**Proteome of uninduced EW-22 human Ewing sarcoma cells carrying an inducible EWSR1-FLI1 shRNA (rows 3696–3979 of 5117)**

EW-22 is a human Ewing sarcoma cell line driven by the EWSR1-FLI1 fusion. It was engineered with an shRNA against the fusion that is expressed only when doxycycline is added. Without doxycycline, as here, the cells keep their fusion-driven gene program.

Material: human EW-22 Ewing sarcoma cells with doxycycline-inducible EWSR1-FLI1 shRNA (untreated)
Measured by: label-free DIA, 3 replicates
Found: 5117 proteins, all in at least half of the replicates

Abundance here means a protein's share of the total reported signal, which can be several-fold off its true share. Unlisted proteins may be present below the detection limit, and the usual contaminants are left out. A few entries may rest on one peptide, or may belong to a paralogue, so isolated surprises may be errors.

3696. ANAPC4 – Anaphase-promoting complex subunit 4  12 ppm
3697. DNMT3A – DNA (cytosine-5)-methyltransferase 3A  12 ppm
3698. DDX51 – ATP-dependent RNA helicase DDX51  12 ppm
3699. UBA52 – Ubiquitin-ribosomal protein eL40 fusion protein  12 ppm
3700. SMG9 – Nonsense-mediated mRNA decay factor SMG9  12 ppm
3701. CGGBP1 – CGG triplet repeat-binding protein 1  12 ppm
3702. PLS1 – Plastin-1  12 ppm
3703. MAP2 – Microtubule-associated protein 2  12 ppm
3704. PRND – Prion-like protein doppel  12 ppm
3705. FBLIM1 – Filamin-binding LIM protein 1  12 ppm
3706. TMEM87A – Transmembrane protein 87A  12 ppm
3707. PURA – Transcriptional activator protein Pur-alpha  12 ppm
3708. PDCL – Phosducin-like protein  12 ppm
3709. PCLO – Protein piccolo  12 ppm
3710. G6PC3 – Glucose-6-phosphatase 3  12 ppm
3711. SEPTIN8 – Septin-8  12 ppm
3712. NHSL3 – NHS-like protein 3  12 ppm
3713. RBM6 – RNA-binding protein 6  12 ppm
3714. WDR13 – WD repeat-containing protein 13  12 ppm
3715. NAA35 – N-alpha-acetyltransferase 35, NatC auxiliary subunit  12 ppm
3716. BRD4 – Bromodomain-containing protein 4  12 ppm
3717. NSD2 – Histone-lysine N-methyltransferase NSD2  12 ppm
3718. PPP1R18 – Phostensin  12 ppm
3719. S100A14 – Protein S100-A14  12 ppm
3720. MRPS21 – Small ribosomal subunit protein bS21m  12 ppm
3721. DDX49 – Probable ATP-dependent RNA helicase DDX49  12 ppm
3722. DNAJC19 – Mitochondrial import inner membrane translocase subunit TIM14  12 ppm
3723. UBL7 – Ubiquitin-like protein 7  12 ppm
3724. PIEZO1 – Piezo-type mechanosensitive ion channel component 1  12 ppm
3725. FNBP4 – Formin-binding protein 4  12 ppm
3726. STRN3 – Striatin-3  12 ppm
3727. CD99L2 – CD99 antigen-like protein 2  12 ppm
3728. MED1 – Mediator of RNA polymerase II transcription subunit 1  12 ppm
3729. SARM1 – NAD(+) hydrolase SARM1  12 ppm
3730. URM1 – Ubiquitin-related modifier 1  12 ppm
3731. CCDC12 – Coiled-coil domain-containing protein 12  12 ppm
3732. PGM2L1 – Glucose 1,6-bisphosphate synthase  12 ppm
3733. WDHD1 – WD repeat and HMG-box DNA-binding protein 1  12 ppm
3734. CD248 – Endosialin  12 ppm
3735. NFYC – Nuclear transcription factor Y subunit gamma  12 ppm
3736. LGALSL – Galectin-related protein  12 ppm
3737. MAPRE2 – Microtubule-associated protein RP/EB family member 2  12 ppm
3738. PALM – Paralemmin-1  12 ppm
3739. KDM2A – Lysine-specific demethylase 2A  12 ppm
3740. SDE2 – Splicing regulator SDE2  12 ppm
3741. AFAP1 – Actin filament-associated protein 1  12 ppm
3742. UQCC1 – Ubiquinol-cytochrome c reductase complex assembly factor 1  12 ppm
3743. PTBP3 – Polypyrimidine tract-binding protein 3  12 ppm
3744. BMI1 – Polycomb complex protein BMI-1  12 ppm
3745. FRAS1 – Extracellular matrix organizing protein FRAS1  12 ppm
3746. DUSP12 – Dual specificity protein phosphatase 12  11 ppm
3747. ZCRB1 – Zinc finger CCHC-type and RNA-binding motif-containing protein 1  11 ppm
3748. ABCA1 – Phospholipid-transporting ATPase ABCA1  11 ppm
3749. L2HGDH – L-2-hydroxyglutarate dehydrogenase, mitochondrial  11 ppm
3750. BABAM2 – BRISC and BRCA1-A complex member 2  11 ppm
3751. CCDC97 – Coiled-coil domain-containing protein 97  11 ppm
3752. SLC44A2 – Choline transporter-like protein 2  11 ppm
3753. TOM1L2 – TOM1-like protein 2  11 ppm
3754. KMT2B – Histone-lysine N-methyltransferase 2B  11 ppm
3755. VCPIP1 – Deubiquitinating protein VCPIP1  11 ppm
3756. ARHGAP25 – Rho GTPase-activating protein 25  11 ppm
3757. ECE1 – Endothelin-converting enzyme 1  11 ppm
3758. ACSL4 – Long-chain-fatty-acid--CoA ligase 4  11 ppm
3759. CDC16 – Cell division cycle protein 16 homolog  11 ppm
3760. SLC4A1 – Band 3 anion transport protein  11 ppm
3761. UCK2 – Uridine-cytidine kinase 2  11 ppm
3762. ARHGAP31 – Rho GTPase-activating protein 31  11 ppm
3763. TOR1A – Torsin-1A  11 ppm
3764. CAMK2D – Calcium/calmodulin-dependent protein kinase type II subunit delta  11 ppm
3765. PRRC2B – Protein PRRC2B  11 ppm
3766. EGLN1 – Egl nine homolog 1  11 ppm
3767. NOL7 – U3 small nucleolar RNA-associated protein NOL7  11 ppm
3768. NSUN4 – 5-cytosine rRNA methyltransferase NSUN4  11 ppm
3769. LCLAT1 – Lysocardiolipin acyltransferase 1  11 ppm
3770. POLR3E – DNA-directed RNA polymerase III subunit RPC5  11 ppm
3771. KTI12 – Protein KTI12 homolog  11 ppm
3772. IL1RAP – Interleukin-1 receptor accessory protein  11 ppm
3773. AGFG1 – Arf-GAP domain and FG repeat-containing protein 1  11 ppm
3774. SBF1 – Myotubularin-related protein 5  11 ppm
3775. PARS2 – Probable proline--tRNA ligase, mitochondrial  11 ppm
3776. GMFB – Glia maturation factor beta  11 ppm
3777. LRSAM1 – E3 ubiquitin-protein ligase LRSAM1  11 ppm
3778. INAFM2 – Putative transmembrane protein INAFM2  11 ppm
3779. PTPRE – Receptor-type tyrosine-protein phosphatase epsilon  11 ppm
3780. B3GALT6 – Beta-1,3-galactosyltransferase 6  11 ppm
3781. TBC1D10B – TBC1 domain family member 10B  11 ppm
3782. NGFR – Tumor necrosis factor receptor superfamily member 16  11 ppm
3783. TRAPPC4 – Trafficking protein particle complex subunit 4  11 ppm
3784. NRAS – GTPase NRas  11 ppm
3785. RFX1 – MHC class II regulatory factor RFX1  11 ppm
3786. NAGA – Alpha-N-acetylgalactosaminidase  11 ppm
3787. MAP2K3 – Dual specificity mitogen-activated protein kinase kinase 3  11 ppm
3788. CCDC136 – Coiled-coil domain-containing protein 136  11 ppm
3789. ASCC2 – Activating signal cointegrator 1 complex subunit 2  11 ppm
3790. IVNS1ABP – Influenza virus NS1A-binding protein  11 ppm
3791. ITGB8 – Integrin beta-8  11 ppm
3792. CALCOCO1 – Calcium-binding and coiled-coil domain-containing protein 1  11 ppm
3793. TRIM26 – Tripartite motif-containing protein 26  11 ppm
3794. MRPL34 – Large ribosomal subunit protein bL34m  11 ppm
3795. KIFC1 – Kinesin-like protein KIFC1  11 ppm
3796. ERCC4 – DNA repair endonuclease XPF  11 ppm
3797. LMF2 – Lipase maturation factor 2  11 ppm
3798. DVL2 – Segment polarity protein dishevelled homolog DVL-2  11 ppm
3799. NFKBIB – NF-kappa-B inhibitor beta  11 ppm
3800. TAMM41 – Phosphatidate cytidylyltransferase, mitochondrial  11 ppm
3801. FGD4 – FYVE, RhoGEF and PH domain-containing protein 4  11 ppm
3802. BCL2L12 – Bcl-2-like protein 12  11 ppm
3803. CREB1 – Cyclic AMP-responsive element-binding protein 1  11 ppm
3804. ASH1L – Histone-lysine N-methyltransferase ASH1L  11 ppm
3805. NDUFS4 – NADH dehydrogenase [ubiquinone] iron-sulfur protein 4, mitochondrial  11 ppm
3806. MAP3K7 – Mitogen-activated protein kinase kinase kinase 7  11 ppm
3807. ATG9A – Autophagy-related protein 9A  11 ppm
3808. ACTL6B – Actin-like protein 6B  11 ppm
3809. PPIE – Peptidyl-prolyl cis-trans isomerase E  11 ppm
3810. PCDHA13 – Protocadherin alpha-13  11 ppm
3811. LRRC57 – Leucine-rich repeat-containing protein 57  11 ppm
3812. WDR81 – WD repeat-containing protein 81  11 ppm
3813. LAMTOR3 – Ragulator complex protein LAMTOR3  11 ppm
3814. GABARAPL2 – Gamma-aminobutyric acid receptor-associated protein-like 2  11 ppm
3815. AP1S1 – AP-1 complex subunit sigma-1A  11 ppm
3816. ROR2 – Tyrosine-protein kinase transmembrane receptor ROR2  11 ppm
3817. TRAFD1 – TRAF-type zinc finger domain-containing protein 1  11 ppm
3818. SMYD5 – Protein-lysine N-trimethyltransferase SMYD5  11 ppm
3819. SRFBP1 – Serum response factor-binding protein 1  11 ppm
3820. FKBP14 – Peptidyl-prolyl cis-trans isomerase FKBP14  11 ppm
3821. S100A13 – Protein S100-A13  11 ppm
3822. PTPN9 – Tyrosine-protein phosphatase non-receptor type 9  11 ppm
3823. COA3 – Cytochrome c oxidase assembly factor 3 homolog, mitochondrial  11 ppm
3824. FADD – FAS-associated death domain protein  11 ppm
3825. REEP5 – Receptor expression-enhancing protein 5  11 ppm
3826. RBM33 – RNA-binding protein 33  11 ppm
3827. ASPSCR1 – Tether containing UBX domain for GLUT4  11 ppm
3828. PHLDB1 – Pleckstrin homology-like domain family B member 1  11 ppm
3829. RINT1 – RAD50-interacting protein 1  11 ppm
3830. SAMD4B – Protein Smaug homolog 2  11 ppm
3831. TUSC3 – Dolichyl-diphosphooligosaccharide--protein glycosyltransferase subunit TUSC3  11 ppm
3832. MSMO1 – Methylsterol monooxygenase 1  11 ppm
3833. TDRKH – Tudor and KH domain-containing protein  11 ppm
3834. MALSU1 – Mitochondrial assembly of ribosomal large subunit protein 1  11 ppm
3835. RASAL2 – Ras GTPase-activating protein nGAP  11 ppm
3836. TMEM167A – Protein kish-A  11 ppm
3837. SOD2 – Superoxide dismutase [Mn], mitochondrial  10 ppm
3838. SCO1 – Protein SCO1 homolog, mitochondrial  10 ppm
3839. CCNT1 – Cyclin-T1  10 ppm
3840. CSNK1A1 – Casein kinase I isoform alpha  10 ppm
3841. TOR1AIP2 – Torsin-1A-interacting protein 2  10 ppm
3842. HMG20A – High mobility group protein 20A  10 ppm
3843. COX7A2L – Cytochrome c oxidase subunit 7A2-like, mitochondrial  10 ppm
3844. SH3BP1 – SH3 domain-binding protein 1  10 ppm
3845. HELLS – Lymphoid-specific helicase  10 ppm
3846. RAB8A – Ras-related protein Rab-8A  10 ppm
3847. SULF2 – Extracellular sulfatase Sulf-2  10 ppm
3848. ZNF706 – Zinc finger protein 706  10 ppm
3849. MED20 – Mediator of RNA polymerase II transcription subunit 20  10 ppm
3850. ATG14 – Beclin 1-associated autophagy-related key regulator  10 ppm
3851. UBAP2 – Ubiquitin-associated protein 2  10 ppm
3852. NECAP1 – Adaptin ear-binding coat-associated protein 1  10 ppm
3853. ITCH – E3 ubiquitin-protein ligase Itchy homolog  10 ppm
3854. IQSEC1 – IQ motif and SEC7 domain-containing protein 1  10 ppm
3855. CCDC90B – Coiled-coil domain-containing protein 90B, mitochondrial  10 ppm
3856. NHEJ1 – Non-homologous end-joining factor 1  10 ppm
3857. HIF1AN – Hypoxia-inducible factor 1-alpha inhibitor  10 ppm
3858. ROMO1 – Reactive oxygen species modulator 1  10 ppm
3859. PPP6R2 – Serine/threonine-protein phosphatase 6 regulatory subunit 2  10 ppm
3860. CHMP1A – Charged multivesicular body protein 1a  10 ppm
3861. INTS8 – Integrator complex subunit 8  10 ppm
3862. AGA – N(4)-(beta-N-acetylglucosaminyl)-L-asparaginase  10 ppm
3863. LRRC1 – Leucine-rich repeat-containing protein 1  10 ppm
3864. TMEM263 – Transmembrane protein 263  10 ppm
3865. CCDC158 – Coiled-coil domain-containing protein 158  10 ppm
3866. SYNPO – Synaptopodin  10 ppm
3867. FKBP7 – Peptidyl-prolyl cis-trans isomerase FKBP7  10 ppm
3868. PCYT2 – Ethanolamine-phosphate cytidylyltransferase  10 ppm
3869. CBX8 – Chromobox protein homolog 8  10 ppm
3870. SVIL – Supervillin  10 ppm
3871. CCDC50 – Coiled-coil domain-containing protein 50  10 ppm
3872. WIPI2 – WD repeat domain phosphoinositide-interacting protein 2  10 ppm
3873. TOLLIP – Toll-interacting protein  10 ppm
3874. UBL4A – Ubiquitin-like protein 4A  10 ppm
3875. C3orf33 – Protein C3orf33  10 ppm
3876. SLC7A6 – Y+L amino acid transporter 2  10 ppm
3877. SHROOM2 – Protein Shroom2  10 ppm
3878. PPP2CB – Serine/threonine-protein phosphatase 2A catalytic subunit beta isoform  10 ppm
3879. PAAF1 – Proteasomal ATPase-associated factor 1  10 ppm
3880. XRN1 – 5'-3' exoribonuclease 1  10 ppm
3881. DCTN5 – Dynactin subunit 5  10 ppm
3882. BRCC3 – Lys-63-specific deubiquitinase BRCC36  10 ppm
3883. PTGR2 – Prostaglandin reductase 2  10 ppm
3884. NCOA6 – Nuclear receptor coactivator 6  10 ppm
3885. FCSK – L-fucose kinase  10 ppm
3886. HMGA2 – High mobility group protein HMGI-C  10 ppm
3887. NDUFA3 – NADH dehydrogenase [ubiquinone] 1 alpha subcomplex subunit 3  10 ppm
3888. OSBPL1A – Oxysterol-binding protein-related protein 1  10 ppm
3889. SERPINB8 – Serpin B8  10 ppm
3890. INTS4 – Integrator complex subunit 4  10 ppm
3891. SSU72 – RNA polymerase II subunit A C-terminal domain phosphatase SSU72  9.9 ppm
3892. GOLPH3 – Golgi phosphoprotein 3  9.9 ppm
3893. MBNL1 – Muscleblind-like protein 1  9.9 ppm
3894. GTF3C5 – General transcription factor 3C polypeptide 5  9.9 ppm
3895. FAM120C – Constitutive coactivator of PPAR-gamma-like protein 2  9.9 ppm
3896. KIF15 – Kinesin-like protein KIF15  9.9 ppm
3897. BET1 – BET1 homolog  9.8 ppm
3898. DAGLB – Diacylglycerol lipase-beta  9.8 ppm
3899. ASRGL1 – Isoaspartyl peptidase/L-asparaginase  9.8 ppm
3900. POFUT2 – GDP-fucose protein O-fucosyltransferase 2  9.8 ppm
3901. PLXNA2 – Plexin-A2  9.7 ppm
3902. SPRYD4 – SPRY domain-containing protein 4  9.7 ppm
3903. CTDP1 – RNA polymerase II subunit A C-terminal domain phosphatase  9.7 ppm
3904. METTL14 – N(6)-adenosine-methyltransferase non-catalytic subunit METTL14  9.7 ppm
3905. ASF1B – Histone chaperone ASF1B  9.7 ppm
3906. NEU1 – Sialidase-1  9.7 ppm
3907. MARF1 – Meiosis regulator and mRNA stability factor 1  9.7 ppm
3908. TEX264 – Testis-expressed protein 264  9.7 ppm
3909. RHOC – Rho-related GTP-binding protein RhoC  9.7 ppm
3910. GGCX – Vitamin K-dependent gamma-carboxylase  9.6 ppm
3911. TRAPPC5 – Trafficking protein particle complex subunit 5  9.6 ppm
3912. GPAM – Glycerol-3-phosphate acyltransferase 1, mitochondrial  9.6 ppm
3913. DMAC1 – Distal membrane-arm assembly complex protein 1  9.6 ppm
3914. ATP6V0A2 – V-type proton ATPase 116 kDa subunit a 2  9.6 ppm
3915. SMAP1 – Stromal membrane-associated protein 1  9.6 ppm
3916. AFG2A – ATPase family gene 2 protein homolog A  9.6 ppm
3917. EBF3 – Transcription factor COE3  9.5 ppm
3918. PCOLCE2 – Procollagen C-endopeptidase enhancer 2  9.5 ppm
3919. CDK7 – Cyclin-dependent kinase 7  9.5 ppm
3920. TIMELESS – Protein timeless homolog  9.5 ppm
3921. LOXL2 – Lysyl oxidase homolog 2  9.5 ppm
3922. CSTB – Cystatin-B  9.5 ppm
3923. RMND5A – E3 ubiquitin-protein transferase RMND5A  9.5 ppm
3924. ITM2C – Integral membrane protein 2C  9.5 ppm
3925. WNK1 – Serine/threonine-protein kinase WNK1  9.5 ppm
3926. DHTKD1 – 2-oxoadipate dehydrogenase complex component E1  9.5 ppm
3927. R3HDM1 – R3H domain-containing protein 1  9.5 ppm
3928. OSBPL10 – Oxysterol-binding protein-related protein 10  9.5 ppm
3929. TMEM106B – Transmembrane protein 106B  9.4 ppm
3930. HDAC3 – Histone deacetylase 3  9.4 ppm
3931. CWC22 – Pre-mRNA-splicing factor CWC22 homolog  9.4 ppm
3932. TM7SF2 – Delta(14)-sterol reductase TM7SF2  9.4 ppm
3933. PXN – Paxillin  9.4 ppm
3934. CACUL1 – CDK2-associated and cullin domain-containing protein 1  9.4 ppm
3935. TRIP10 – Cdc42-interacting protein 4  9.4 ppm
3936. DEGS1 – Sphingolipid delta(4)-desaturase DES1  9.4 ppm
3937. ELAVL2 – ELAV-like protein 2  9.3 ppm
3938. NUMB – Protein numb homolog  9.3 ppm
3939. SP1 – Transcription factor Sp1  9.3 ppm
3940. GATAD2A – Transcriptional repressor p66-alpha  9.3 ppm
3941. CHEK2 – Serine/threonine-protein kinase Chk2  9.3 ppm
3942. UTP25 – U3 small nucleolar RNA-associated protein 25 homolog  9.3 ppm
3943. PRPF38B – Pre-mRNA-splicing factor 38B  9.3 ppm
3944. POLR1F – DNA-directed RNA polymerase I subunit RPA43  9.3 ppm
3945. HMGN4 – High mobility group nucleosome-binding domain-containing protein 4  9.2 ppm
3946. TRIM2 – Tripartite motif-containing protein 2  9.2 ppm
3947. IFITM3 – Interferon-induced transmembrane protein 3  9.2 ppm
3948. DDX41 – Probable ATP-dependent RNA helicase DDX41  9.2 ppm
3949. TAX1BP3 – Tax1-binding protein 3  9.2 ppm
3950. ZNF687 – Zinc finger protein 687  9.2 ppm
3951. GRK5 – G protein-coupled receptor kinase 5  9.2 ppm
3952. RSRC1 – Serine/Arginine-related protein 53  9.2 ppm
3953. IQGAP3 – Ras GTPase-activating-like protein IQGAP3  9.2 ppm
3954. PTP4A2 – Protein tyrosine phosphatase type IVA 2  9.2 ppm
3955. SQSTM1 – Sequestosome-1  9.2 ppm
3956. HSD17B11 – Estradiol 17-beta-dehydrogenase 11  9.2 ppm
3957. FHOD1 – FH1/FH2 domain-containing protein 1  9.1 ppm
3958. EPHB4 – Ephrin type-B receptor 4  9.1 ppm
3959. POLR2F – DNA-directed RNA polymerases I, II, and III subunit RPABC2  9.1 ppm
3960. SMARCAD1 – SWI/SNF-related matrix-associated actin-dependent regulator of chromatin subfamily A containing DEAD/H box 1  9.1 ppm
3961. WDR46 – WD repeat-containing protein 46  9.1 ppm
3962. CEP131 – Centrosomal protein of 131 kDa  9.1 ppm
3963. CRIM1 – Cysteine-rich motor neuron 1 protein  9.1 ppm
3964. EML1 – Echinoderm microtubule-associated protein-like 1  9.1 ppm
3965. ECSIT – Evolutionarily conserved signaling intermediate in Toll pathway, mitochondrial  9.1 ppm
3966. LSM7 – U6 snRNA-associated Sm-like protein LSm7  9.1 ppm
3967. SPOUT1 – 28S rRNA (uridine-N(3))-methyltransferase  9 ppm
3968. BCAS2 – Pre-mRNA-splicing factor SPF27  9 ppm
3969. SCML2 – Sex comb on midleg-like protein 2  9 ppm
3970. ANGEL2 – Protein angel homolog 2  9 ppm
3971. KNOP1 – Lysine-rich nucleolar protein 1  9 ppm
3972. ALG3 – Dol-P-Man:Man(5)GlcNAc(2)-PP-Dol alpha-1,3-mannosyltransferase  9 ppm
3973. RNF126 – E3 ubiquitin-protein ligase RNF126  9 ppm
3974. POMGNT1 – Protein O-linked-mannose beta-1,2-N-acetylglucosaminyltransferase 1  9 ppm
3975. TSC22D4 – TSC22 domain family protein 4  9 ppm
3976. GPR107 – Protein GPR107  9 ppm
3977. TPRKB – EKC/KEOPS complex subunit TPRKB  9 ppm
3978. GM2A – Ganglioside GM2 activator  9 ppm
3979. ARAF – Serine/threonine-protein kinase A-Raf  8.9 ppm